## UCRY, Cytochrome b-c1 complex subunit 10, mitochondrial, Arabidopsis thaliana

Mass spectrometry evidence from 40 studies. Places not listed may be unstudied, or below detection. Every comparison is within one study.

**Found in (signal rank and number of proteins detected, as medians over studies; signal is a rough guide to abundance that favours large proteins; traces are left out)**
* cultured cells  #340 of 4700 (2 studies, 180 to 490)
* seed  #980 of 7800 (1 study)
* cell suspension culture  #1000 of 4800 (1 study)
* embryo  #700 of 1900 (1 study)
* dry seed  #980 of 2800 (1 study)
* seedling  #1500 of 4200 (10 studies, middle half 1200 to 1900)
* shoot  #1800 of 3700 (3 studies, 1100 to 4300)
* leaf  #1600 of 2900 (6 studies, 500 to 2700)
* whole plant  #2200 of 4600 (5 studies, 1100 to 2400)
* leaf epidermis  #2100 of 3700 (1 study)
* leaf epidermis (Arabidopsis thaliana with Fusarium graminearum)  #2300 of 3600 (1 study)
* root  #2900 of 4800 (5 studies, 840 to 4000)

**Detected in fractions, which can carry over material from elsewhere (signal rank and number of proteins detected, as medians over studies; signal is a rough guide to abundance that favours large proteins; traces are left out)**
* leaf, thylakoid membranes  #210 of 2000 (1 study)
* chloroplasts  #620 of 3700 (1 study)
* leaf, membranes  #630 of 2600 (1 study)
* root, plasma membrane  #880 of 4800 (1 study)
* seed, polysomes  #1200 of 6400 (1 study)
* seed, monosomes  #1500 of 5900 (1 study)

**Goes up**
* imbibed (48 h) vs freshly harvested seeds, polysomal fraction [seeds of Arabidopsis thaliana accession Col-0]: 3.9x (n=3)
* var1-1 mutant vs wild type, at 22 °C [whole Arabidopsis thaliana plants]: 1.6x (n=3)

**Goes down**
* lon1-1 mutant vs wild type Col-0 [8-day-old dark-grown seedlings of Arabidopsis thaliana]: 2.2x (n=3)

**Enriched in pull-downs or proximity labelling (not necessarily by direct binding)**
* YFP-PAD4 pull-down vs YFP alone [GFP-trap pull-downs from rosette leaves of Arabidopsis thaliana 6 h after Pf0-1 avrRps4 infiltration]: quantified only in PAD4 WT (n=4)
* K48-linked tetraubiquitin pull-down vs monoubiquitin [pull-downs from leaves of four-week-old Arabidopsis thaliana plants 24 h after spraying with 0.5 mM salicylic acid]: quantified only in K48 chains (n=3)
* M1-linked tetraubiquitin pull-down vs monoubiquitin [pull-downs from leaves of four-week-old Arabidopsis thaliana plants 24 h after spraying with 0.5 mM salicylic acid]: quantified only in M1 chains (n=3)